Mus musculus Abhd2 Monoacylglycerol lipase ABHD2

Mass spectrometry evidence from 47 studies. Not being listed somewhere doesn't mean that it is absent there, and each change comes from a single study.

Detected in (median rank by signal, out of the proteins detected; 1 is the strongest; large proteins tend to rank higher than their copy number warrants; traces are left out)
  urine: no. 380 of 2000 (1 study)
  sperm: no. 840 of 4200 (1 study)
  hepatocytes: no. 1500 of 7100 (2 studies, 1400 to 1600)
  liver: no. 2500 of 6500 (15 studies, middle half 1600 to 3600)
  gastric epithelial cells: no. 2100 of 4400 (1 study)
  colon epithelial cells: no. 2900 of 6800 (3 studies, 2900 to 3500)
  intestine: no. 2600 of 4500 (1 study)
  epididymal white adipose tissue: no. 2800 of 4400 (1 study)
  kidney: no. 4300 of 7000 (4 studies, 3000 to 4800)
  dorsal root ganglion: no. 4900 of 8800 (2 studies, 4500 to 5200)
  intestinal epithelial cells: no. 4800 of 7300 (1 study)
  stomach: no. 4900 of 7400 (2 studies, 4800 to 5000)
  brain: no. 6000 of 11000 (1 study)
  embryonic fibroblasts: no. 5600 of 8800 (1 study)

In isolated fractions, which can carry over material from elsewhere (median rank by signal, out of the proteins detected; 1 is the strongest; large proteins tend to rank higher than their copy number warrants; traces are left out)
  embryonic stem cells, chromatin: no. 1800 of 7900 (1 study)

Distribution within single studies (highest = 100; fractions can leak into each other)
  kidney 100, liver 81, brain 45

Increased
  primary B cells from mouse lymph nodes | activated vs naive | quantified only in Activated control (n=3)
  membrane fraction of bone marrow cells from INR leukemic mice co-cultured with bone marrow endothelial cells | Compound 27 Elovl1 inhibitor (7 days) vs vehicle | 1.5× (n=3)
  mouse C3H10T1/2 cells | Acly shRNA knockdown vs control | quantified only in Acly knockdown (n=3)
  EpCAM+ colonic epithelial cells sorted from distal colon of C57BL/6 mice | CRM12 C. rodentium-attached cells (6 dpi) vs uninfected | 1.4× (n=3)
  EpCAM+ colonic epithelial cells sorted from distal colon of C57BL/6 mice | C. rodentium-attached vs non-attached cells, wild-type infection at 6 dpi | 2.3× (n=3)
  EpCAM+ colonic epithelial cells sorted from distal colon of C57BL/6 mice | C. rodentium-attached vs non-attached cells, CRM12 infection at 6 dpi | 2.4× (n=3)
  cultured dorsal root ganglion explants of adult wild-type mice | oxaliplatin (50 uM, 48 h) vs vehicle | 1.5× (n=4)
  cultured dorsal root ganglion explants of adult wild-type mice | oxaliplatin (25 uM, 48 h) vs vehicle | 1.7× (n=4)
  mouse Hepa1-6 hepatoma cells | 6-AN/Cys@ZIF-8 (24 h) vs untreated | 2× (n=4)
  kidney of C57BL/6J mice | 4 weeks vs 1 week of age | 2.3× (n=10)
  Lin-negative leukemia stem cells sorted from spleens of leukemic mice | Slc6a6 (TauT) knockout vs wild type | 2.2× (n=5)
  mitochondria isolated from liver of adult C3H/HeJ mice | DEN-induced tumor vs nontumor tissue of DEN-treated mice | 3.6× (n=9)
  liver of mice | CDAHFD vs regular chow | 5.5× (n=6)
  liver of male C57BL/6 mice | CCl4 vs olive oil control | 2.7× (n=3)
  liver of mice | high-fat diet vs normal chow diet | 2× (n=8)
  pancreas of mice | cerulein-induced acute pancreatitis vs sham | 2× (n=6)

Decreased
  intestinal epithelial cells isolated from the colon of mice | wild-type Citrobacter rodentium infection vs uninfected | 1.3× (n=2)
  Slc33a1 knockout KPK mouse lung cancer cells | Slc33a1 knockout with empty vector vs Slc33a1 cDNA add-back | 1.5× (n=3)
  liver of male C57BL/6 mice | NPLC0393 vs no NPLC0393, both with CCl4 | 1.9× (n=3)
  liver of C57BL/6J mice | 4 weeks vs 1 week of age | 5.6× (n=10)
  livers of adult female mice after 24 h fasting | hepatocyte Tsc1 knockout with RagA GTP vs wild type | 1.8× (n=4)
  liver of mice | Suox knockout vs wild type | 4.6× (n=5)
  liver of mice | treadmill exercise training vs sedentary, both on a high-fat diet | 1.9× (n=8)
  mouse MIN6 pancreatic beta-cells | Tmed6 knockdown vs control | 1.6× (n=4)
  pancreas of mice | Navitoclax vs vehicle in cerulein-induced acute pancreatitis | 3.3× (n=6)

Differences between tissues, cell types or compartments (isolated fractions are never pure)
  Mus musculus | brain capillary fraction vs whole brain lysate | quantified only in brain capillaries (n=4)
  Mus musculus | kidney vs brain | 2.2× higher (n=2)
  Mus musculus | liver vs brain | 1.8× higher (n=2)